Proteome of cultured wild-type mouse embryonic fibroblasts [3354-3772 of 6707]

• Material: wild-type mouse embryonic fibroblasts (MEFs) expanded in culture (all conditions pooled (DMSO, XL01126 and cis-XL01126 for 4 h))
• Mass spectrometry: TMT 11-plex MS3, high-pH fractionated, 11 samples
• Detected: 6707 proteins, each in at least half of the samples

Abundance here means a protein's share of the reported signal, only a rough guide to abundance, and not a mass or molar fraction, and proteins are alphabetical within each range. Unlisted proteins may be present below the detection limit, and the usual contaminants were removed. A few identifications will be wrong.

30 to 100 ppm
Gene	Description
Abhd12	Lysophosphatidylserine lipase ABHD12
Abhd16a	Phosphatidylserine lipase ABHD16A
Acad8	Isobutyryl-CoA dehydrogenase, mitochondrial
Acox3	Peroxisomal acyl-coenzyme A oxidase 3
Acyp2	Acylphosphatase-2
Adgre5	Adhesion G protein-coupled receptor E5
Ankh	Mineralization regulator ANKH
Ap4e1	AP-4 complex subunit epsilon-1
Arf2	ADP-ribosylation factor 2
Arl6ip1	ADP-ribosylation factor-like protein 6-interacting protein 1
Armcx2	Armadillo repeat-containing X-linked protein 2
Ascc1	Activating signal cointegrator 1 complex subunit 1
Asrgl1	Isoaspartyl peptidase/L-asparaginase
Bcas3	BCAS3 microtubule associated cell migration factor
Casc3	Protein CASC3
Ccdc134	Coiled-coil domain-containing protein 134
Ccn4	CCN family member 4
Ccnb1	G2/mitotic-specific cyclin-B1
Cds2	Phosphatidate cytidylyltransferase 2
Cemip2	Cell surface hyaluronidase
Cenpv	Centromere protein V
Cep170b	Centrosomal protein of 170 kDa protein B
Cfap20	Cilia- and flagella-associated protein 20
Cfdp1	Craniofacial development protein 1
Cggbp1	CGG triplet repeat-binding protein 1
Cln5	Bis(monoacylglycero)phosphate synthase CLN5
Cmtm6	CKLF-like MARVEL transmembrane domain-containing protein 6
Coa7	Cytochrome c oxidase assembly factor 7
Col7a1	Collagen alpha-1(VII) chain
Commd1	COMM domain-containing protein 1
Cpne2	Copine-2
Csnk1g1	Casein kinase I isoform gamma-1
Cwc27	Spliceosome-associated protein CWC27 homolog
Dhrs7	Dehydrogenase/reductase SDR family member 7
Dnajc17	DnaJ homolog subfamily C member 17
Dse	Dermatan-sulfate epimerase
Ergic2	Endoplasmic reticulum-Golgi intermediate compartment protein 2
Fads3	Fatty acid desaturase 3
Farp2	FERM, ARHGEF and pleckstrin domain-containing protein 2
Fbxo3	F-box only protein 3
Fbxw8	F-box/WD repeat-containing protein 8
Foxk1	Forkhead box protein K1
Gclc	Glutamate--cysteine ligase catalytic subunit
Gfm2	Ribosome-releasing factor 2, mitochondrial
Gga1	ADP-ribosylation factor-binding protein GGA1
Glmn	Glomulin
Glrx5	Glutaredoxin-related protein 5, mitochondrial
Gltp	Glycolipid transfer protein
Gpx1	Glutathione peroxidase 1
Gripap1	GRIP1-associated protein 1
Gsk3a	Glycogen synthase kinase-3 alpha
Hint2	Adenosine 5'-monophosphoramidase HINT2
Igsf8	Immunoglobulin superfamily member 8
Il1rap	Interleukin-1 receptor accessory protein
Kct2	Keratinocyte-associated transmembrane protein 2
Kdm3b	Lysine-specific demethylase 3B
Kif1a	Kinesin-like protein KIF1A
Kifc1	Kinesin-like protein KIFC1
Lrch1	Leucine-rich repeat and calponin homology domain-containing protein 1
Luc7l	Putative RNA-binding protein Luc7-like 1
Man1b1	Endoplasmic reticulum mannosyl-oligosaccharide 1,2-alpha-mannosidase
Map3k7	Mitogen-activated protein kinase kinase kinase 7
Mapre2	Microtubule-associated protein RP/EB family member 2
Mavs	Mitochondrial antiviral-signaling protein
Med24	Mediator of RNA polymerase II transcription subunit 24
Micos13	MICOS complex subunit MIC13
Mpp7	MAGUK p55 subfamily member 7
Mrpl13	Large ribosomal subunit protein uL13m
Mrpl49	Large ribosomal subunit protein mL49
Mrps11	Small ribosomal subunit protein uS11m
Mrps24	Small ribosomal subunit protein uS3m
Mrps34	Small ribosomal subunit protein mS34
Mtif2	Translation initiation factor IF-2, mitochondrial
Myh11	Myosin-11
Myo9a	Unconventional myosin-IXa
Naa10	N-alpha-acetyltransferase 10
Nanp	N-acylneuraminate-9-phosphatase
Ndufab1	Acyl carrier protein, mitochondrial
Ndufaf7	Protein arginine methyltransferase NDUFAF7, mitochondrial
Necap1	Adaptin ear-binding coat-associated protein 1
Nenf	Neudesin
Nfix	Nuclear factor 1 X-type
Nktr	NK-tumor recognition protein
Nol10	Nucleolar protein 10
Nosip	Nitric oxide synthase-interacting protein
Nt5dc3	5'-nucleotidase domain-containing protein 3
Ntmt1	N-terminal Xaa-Pro-Lys N-methyltransferase 1
Nubp2	Cytosolic Fe-S cluster assembly factor NUBP2
Nudcd3	NudC domain-containing protein 3
Nup58	Nucleoporin p58/p45
Osbpl1a	Oxysterol-binding protein-related protein 1
Osbpl8	Oxysterol-binding protein-related protein 8
Osgep	tRNA N6-adenosine threonylcarbamoyltransferase
Otud4	OTU domain-containing protein 4
Parg	Poly(ADP-ribose) glycohydrolase
Parn	Poly(A)-specific ribonuclease PARN
Parp4	Protein mono-ADP-ribosyltransferase PARP4
Pdcl	Phosducin-like protein
Pgs1	CDP-diacylglycerol--glycerol-3-phosphate 3-phosphatidyltransferase, mitochondrial
Phlda3	Pleckstrin homology-like domain family A member 3
Pip5k1a	Phosphatidylinositol 4-phosphate 5-kinase type-1 alpha
Plekhf1	Pleckstrin homology domain-containing family F member 1
Plrg1	Pleiotropic regulator 1
Pmvk	Phosphomevalonate kinase
Polr2d	DNA-directed RNA polymerase II subunit RPB4
Polr2e	DNA-directed RNA polymerases I, II, and III subunit RPABC1
Ppm1f	Protein phosphatase 1F
Ppox	Protoporphyrinogen oxidase
Ppp2r5a	Serine/threonine-protein phosphatase 2A 56 kDa regulatory subunit alpha isoform
Psmd10	26S proteasome non-ATPase regulatory subunit 10
Qrich1	Transcriptional regulator QRICH1
Qsox1	Sulfhydryl oxidase 1
Rab8b	Ras-related protein Rab-8B
Rabac1	Prenylated Rab acceptor protein 1
Rap2a	Ras-related protein Rap-2a
Rce1	CAAX prenyl protease 2
Rdh13	Retinol dehydrogenase 13
Renbp	N-acylglucosamine 2-epimerase
Rfc2	Replication factor C subunit 2
Rilpl1	RILP-like protein 1
Rmc1	Regulator of MON1-CCZ1 complex
Rnf214	RING finger protein 214
Rpa3	Replication protein A 14 kDa subunit
Rraga/Rragb	Ras-related GTP-binding protein A
Rrp1b	Ribosomal RNA processing protein 1 homolog B
Rusf1	RUS family member 1
Safb2	Scaffold attachment factor B2
Scyl2	SCY1-like protein 2
Sdc2	Syndecan-2
Seh1l	Nucleoporin SEH1
Sepsecs	O-phosphoseryl-tRNA(Sec) selenium transferase
Serf2	Small EDRK-rich factor 2
Sidt2	SID1 transmembrane family member 2
Smurf2	E3 ubiquitin-protein ligase SMURF2
Smyd2	N-lysine methyltransferase SMYD2
Spats2l	SPATS2-like protein
Srek1	Splicing regulatory glutamine/lysine-rich protein 1
Srfbp1	Serum response factor-binding protein 1
Srp19	Signal recognition particle 19 kDa protein
Stag2	Cohesin subunit SA-2
Stim1	Stromal interaction molecule 1
Stk38	Serine/threonine-protein kinase 38
Taf9/Taf9b	Transcription initiation factor TFIID subunit 9
Tatdn1	Deoxyribonuclease TATDN1
Tcaf2	TRPM8 channel-associated factor 2
Tecpr1	Tectonin beta-propeller repeat-containing protein 1
Tefm	Transcription elongation factor, mitochondrial
Thbs2	Thrombospondin-2
Thbs3	Thrombospondin-3
Tmem120a	Transmembrane protein 120A
Tmem87a	Transmembrane protein 87A
Tmx4	Thioredoxin-related transmembrane protein 4
Tnfrsf11b	Tumor necrosis factor receptor superfamily member 11B
Tpmt	Thiopurine S-methyltransferase
Trappc5	Trafficking protein particle complex subunit 5
Trim25	E3 ubiquitin/ISG15 ligase TRIM25
Trmt1l	tRNA (guanine(27)-N(2))-dimethyltransferase
Trps1	Zinc finger transcription factor Trps1
Tsc2	Tuberin
Ttc3	E3 ubiquitin-protein ligase TTC3
Ttf2	Transcription termination factor 2
Tvp23b	Golgi apparatus membrane protein TVP23 homolog B
Ube2e3	Ubiquitin-conjugating enzyme E2 E3
Ube2q1	Ubiquitin-conjugating enzyme E2 Q1
Usp39	Ubiquitin carboxyl-terminal hydrolase 39
Vps13a	Intermembrane lipid transfer protein VPS13A
Vps37a	Vacuolar protein sorting-associated protein 37A
Wdr45b	WD repeat domain phosphoinositide-interacting protein 3
Wipi1	WD repeat domain phosphoinositide-interacting protein 1
Yif1a	Protein YIF1A
Zhx2	Zinc fingers and homeoboxes protein 2
Znf830	Zinc finger protein 830
Zwilch	Protein zwilch homolog

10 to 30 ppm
Gene	Name
Aatf	Protein AATF
Acsf3	Malonate--CoA ligase ACSF3, mitochondrial
Adgrl3	Adhesion G protein-coupled receptor L3
Ahr	Aryl hydrocarbon receptor
Aktip	AKT-interacting protein
Aldh1a7	Aldehyde dehydrogenase, cytosolic 1
Amotl2	Angiomotin-like protein 2
Anks1a	Ankyrin repeat and SAM domain-containing protein 1A
Anpep	Aminopeptidase N
Ap1s1	AP-1 complex subunit sigma-1A
Arid5b	AT-rich interactive domain-containing protein 5B
Armc8	Armadillo repeat-containing protein 8
Armcx3	Armadillo repeat-containing X-linked protein 3
Armt1	Damage-control phosphatase ARMT1
Arsa	Arylsulfatase A
Asap2	Arf-GAP with SH3 domain, ANK repeat and PH domain-containing protein 2
Atg5	Autophagy protein 5
Atp6ap2	Renin receptor
Atp6v1f	V-type proton ATPase subunit F
Atp9b	Probable phospholipid-transporting ATPase IIB
Atpaf1	ATP synthase mitochondrial F1 complex assembly factor 1
Baz1a	Bromodomain adjacent to zinc finger domain protein 1A
Bcat2	Branched-chain-amino-acid aminotransferase, mitochondrial
Bcl9l	B-cell CLL/lymphoma 9-like protein
Becn1	Beclin-1
Bnip1	Vesicle transport protein SEC20
Brcc3	Lys-63-specific deubiquitinase BRCC36
Bud23	18S rRNA (guanine-N(7))-methyltransferase
Calhm5	Calcium homeostasis modulator protein 5
Cavin4	Caveolae-associated protein 4
Ccdc186	Coiled-coil domain-containing protein 186
Ccdc8	Coiled-coil domain-containing protein 8 homolog
Ccs	Copper chaperone for superoxide dismutase
Cd151	CD151 antigen
Cd81	CD81 antigen
Cdc34	Ubiquitin-conjugating enzyme E2 R1
Cdk12	Cyclin-dependent kinase 12
Cep131	Centrosomal protein of 131 kDa
Chsy1	Chondroitin sulfate synthase 1
Chtop	Chromatin target of PRMT1 protein
Ciao1	Probable cytosolic iron-sulfur protein assembly protein CIAO1
Ckap2	Cytoskeleton-associated protein 2
Clpb	Mitochondrial disaggregase
Cnnm3	Metal transporter CNNM3
Cog8	Conserved oligomeric Golgi complex subunit 8
Cops8	COP9 signalosome complex subunit 8
Crim1	Cysteine-rich motor neuron 1 protein
Cstf2	Cleavage stimulation factor subunit 2
Ctc1	CST complex subunit CTC1
Ctu2	Cytoplasmic tRNA 2-thiolation protein 2
Cwc22	Pre-mRNA-splicing factor CWC22 homolog
Cyb5a	Cytochrome b5
Dap	Death-associated protein 1
Dbr1	Lariat debranching enzyme
Ddt	D-dopachrome decarboxylase
Ddx52	Probable ATP-dependent RNA helicase DDX52
Dimt1	Dimethyladenosine transferase
Dnah8	Dynein axonemal heavy chain 8
Dnm3	Dynamin-3
Dnmbp	Dynamin-binding protein
Dock4	Dedicator of cytokinesis protein 4
Eef1akmt2	EEF1A lysine methyltransferase 2
Efr3a	Protein EFR3 homolog A
Eif4enif1	Eukaryotic translation initiation factor 4E transporter
Elmod2	ELMO domain-containing protein 2
Endod1	Endonuclease domain-containing 1 protein
Ephb2	Ephrin type-B receptor 2
Epn2	Epsin-2
Erlin1	Erlin-1
Esf1	ESF1 homolog
Exosc6	Exosome complex component MTR3
Fam120c	Constitutive coactivator of PPAR-gamma-like protein 2
Fam210a	Protein FAM210A
Fbxo4	F-box only protein 4
Fosl2	Fos-related antigen 2
Galnt1	Polypeptide N-acetylgalactosaminyltransferase 1
Gas2	Growth arrest-specific protein 2
Gdpd1	Lysophospholipase D GDPD1
Ggh	Gamma-glutamyl hydrolase
Gnb4	Guanine nucleotide-binding protein subunit beta-4
Golga1	Golgin subfamily A member 1
Golga7	Golgin subfamily A member 7
Gpatch8	G patch domain-containing protein 8
Gphn	Gephyrin
Gtf2e2	General transcription factor IIE subunit 2
Habp4	Intracellular hyaluronan-binding protein 4
Haus3	HAUS augmin-like complex subunit 3
Hddc2	5'-deoxynucleotidase HDDC2
Hemk2	Methyltransferase HEMK2
Hpf1	Histone PARylation factor 1
Htra2	Serine protease HTRA2, mitochondrial
Hykk	Hydroxylysine kinase
Ift140	Intraflagellar transport protein 140 homolog
Igsf3	Immunoglobulin superfamily member 3
Inpp5b	Type II inositol 1,4,5-trisphosphate 5-phosphatase
Ints6	Integrator complex subunit 6
Iqcb1	IQ calmodulin-binding motif-containing protein 1
Isg20l2	Interferon-stimulated 20 kDa exonuclease-like 2
Itfg1	T-cell immunomodulatory protein
Itm2c	Integral membrane protein 2C
Jmjd6	Bifunctional arginine demethylase and lysyl-hydroxylase JMJD6
Junb	Transcription factor JunB
Kif2c	Kinesin-like protein KIF2C
Kifbp	KIF-binding protein
Klc4	Kinesin light chain 4
L3hypdh	Trans-L-3-hydroxyproline dehydratase
Lamtor2	Ragulator complex protein LAMTOR2
Lemd3	Inner nuclear membrane protein Man1
Lig3	DNA ligase 3
Lin7c	Protein lin-7 homolog C
Lix1l	LIX1-like protein
Lrsam1	E3 ubiquitin-protein ligase LRSAM1
Lsm4	U6 snRNA-associated Sm-like protein LSm4
Lsm7	U6 snRNA-associated Sm-like protein LSm7
Lyst	Lysosomal-trafficking regulator
Mak16	Protein MAK16 homolog
Mapkap1	Target of rapamycin complex 2 subunit MAPKAP1
Marchf5	E3 ubiquitin-protein ligase MARCHF5
Masp1	Mannan-binding lectin serine protease 1
Mboat7	Membrane-bound acylglycerophosphatidylinositol O-acyltransferase MBOAT7
Mdc1	Mediator of DNA damage checkpoint protein 1
Mettl1	tRNA (guanine-N(7)-)-methyltransferase
Mfn2	Mitofusin-2
Mgrn1	E3 ubiquitin-protein ligase MGRN1
Mib1	E3 ubiquitin-protein ligase MIB1
Micu2	Calcium uptake protein 2, mitochondrial
Mob3a	MOB kinase activator 3A
Mphosph8	M-phase phosphoprotein 8
Mrpl16	Large ribosomal subunit protein uL16m
Mrpl19	Large ribosomal subunit protein bL19m
Mrpl20	Large ribosomal subunit protein bL20m
Mrpl44	Large ribosomal subunit protein mL44
Mrpl58	Large ribosomal subunit protein mL62
Mrps26	Small ribosomal subunit protein mS26
Mtmr12	Myotubularin-related protein 12
Mvb12a	Multivesicular body subunit 12A
N4bp1	NEDD4-binding protein 1
Ncbp3	Nuclear cap-binding protein subunit 3
Ndufb7	NADH dehydrogenase [ubiquinone] 1 beta subcomplex subunit 7
Ndufs7	NADH dehydrogenase [ubiquinone] iron-sulfur protein 7, mitochondrial
Nradd	Death domain-containing membrane protein NRADD
Nudt3	Diphosphoinositol polyphosphate phosphohydrolase 1
Numb	Protein numb homolog
Nup43	Nucleoporin Nup43
Nup85	Nuclear pore complex protein Nup85
Osbpl2	Oxysterol-binding protein-related protein 2
Pafah2	Platelet-activating factor acetylhydrolase 2, cytoplasmic
Pald1	Paladin
Pam16	Mitochondrial import inner membrane translocase subunit TIM16
Pcnt	Pericentrin
Pdlim4	PDZ and LIM domain protein 4
Pdpr	Pyruvate dehydrogenase phosphatase regulatory subunit, mitochondrial
Pggt1b	Geranylgeranyl transferase type-1 subunit beta
Phf14	PHD finger protein 14
Phf6	PHD finger protein 6
Pmm1	Phosphomannomutase 1
Polb	DNA polymerase beta
Pold1	DNA polymerase delta catalytic subunit
Ppih	Peptidyl-prolyl cis-trans isomerase H
Ppp1r9b	Neurabin-2
Prkar2b	cAMP-dependent protein kinase type II-beta regulatory subunit
Prpf39	Pre-mRNA-processing factor 39
Pten	Phosphatidylinositol 3,4,5-trisphosphate 3-phosphatase and dual-specificity protein phosphatase PTEN
Ptgfrn	Prostaglandin F2 receptor negative regulator
Ptp4a2	Protein tyrosine phosphatase type IVA 2
Pusl1	tRNA pseudouridine synthase-like 1
Rap1a	Ras-related protein Rap-1A
Rapgef2	Rap guanine nucleotide exchange factor 2
Rbbp4	Histone-binding protein RBBP4
Rbx1	E3 ubiquitin-protein ligase RBX1
Rdh14	Retinol dehydrogenase 14
Reep3	Receptor expression-enhancing protein 3
Rmdn1	Regulator of microtubule dynamics protein 1
Rnf25	E3 ubiquitin-protein ligase RNF25
Ror2	Tyrosine-protein kinase transmembrane receptor ROR2
Rprd1a	Regulation of nuclear pre-mRNA domain-containing protein 1A
Rtkn	Rhotekin
Rufy2	RUN and FYVE domain-containing protein 2
Sars2	Serine--tRNA ligase, mitochondrial
Scaf1	Splicing factor, arginine/serine-rich 19
Scamp1	Secretory carrier-associated membrane protein 1
Scarf2	Scavenger receptor class F member 2
Scfd2	Sec1 family domain-containing protein 2
Sdad1	Protein SDA1 homolog
Sdc4	Syndecan-4
Sike1	Suppressor of IKBKE 1
Slc16a1	Monocarboxylate transporter 1
Slc1a4	Neutral amino acid transporter A
Slc33a1	Acetyl-coenzyme A transporter 1
Slc7a6os	Probable RNA polymerase II nuclear localization protein SLC7A6OS
Smad5	Mothers against decapentaplegic homolog 5
Smarcd3	SWI/SNF-related matrix-associated actin-dependent regulator of chromatin subfamily D member 3
Smg6	Telomerase-binding protein EST1A
Smn1	Survival motor neuron protein
Snrpd1	Small nuclear ribonucleoprotein Sm D1
Snrpf	Small nuclear ribonucleoprotein F
Spg21	Maspardin
Sphk1	Sphingosine kinase 1
Sptlc2	Serine palmitoyltransferase 2
Srp9	Signal recognition particle 9 kDa protein
Srpk2	SRSF protein kinase 2
Ssbp1	Single-stranded DNA-binding protein, mitochondrial
Syde1	Rho GTPase-activating protein SYDE1
Synj2	Synaptojanin-2
Synrg	Synergin gamma
Szrd1	SUZ RNA-binding domain-containing
Tacc3	Transforming acidic coiled-coil-containing protein 3
Taco1	Translational activator of cytochrome c oxidase 1
Tax1bp1	Tax1-binding protein 1 homolog
Tbk1	Serine/threonine-protein kinase TBK1
Tbrg4	FAST kinase domain-containing protein 4
Tep1	Telomerase protein component 1
Tgfb2	Transforming growth factor beta-2 proprotein
Thnsl2	Threonine synthase-like 2
Tma7	Translation machinery-associated protein 7
Tmed4	Transmembrane emp24 domain-containing protein 4
Topbp1	DNA topoisomerase 2-binding protein 1
Traf2	TNF receptor-associated factor 2
Trappc13	Trafficking protein particle complex subunit 13
Trmt10a	tRNA methyltransferase 10 homolog A
Trmt10c	tRNA methyltransferase 10 homolog C
Tubb2a	Tubulin beta-2A chain
Tulp3	Tubby-related protein 3
Uprt	Uracil phosphoribosyltransferase homolog
Uqcrh	Cytochrome b-c1 complex subunit 6, mitochondrial
Urb1	Nucleolar pre-ribosomal-associated protein 1
Usp40	Ubiquitin carboxyl-terminal hydrolase 40
Usp48	Ubiquitin carboxyl-terminal hydrolase 48
Vangl1	Vang-like protein 1
Vcan	Versican core protein
Vnn1	Pantetheinase
Wars2	Tryptophan--tRNA ligase, mitochondrial
Wasl	Actin nucleation-promoting factor WASL
Wbp4	WW domain-binding protein 4
Wdr45	WD repeat domain phosphoinositide-interacting protein 4
Wdr81	WD repeat-containing protein 81
Wipf2	WAS/WASL-interacting protein family member 2
Wtap	Pre-mRNA-splicing regulator WTAP
Ythdc2	3'-5' RNA helicase YTHDC2
Yy1	Transcriptional repressor protein YY1
Zc3h13	Zinc finger CCCH domain-containing protein 13
Zdhhc20	Palmitoyltransferase ZDHHC20
Zeb1	Zinc finger E-box-binding homeobox 1
Zmat2	Zinc finger matrin-type protein 2
Znf207	BUB3-interacting and GLEBS motif-containing protein ZNF207
Znf598	E3 ubiquitin-protein ligase ZNF598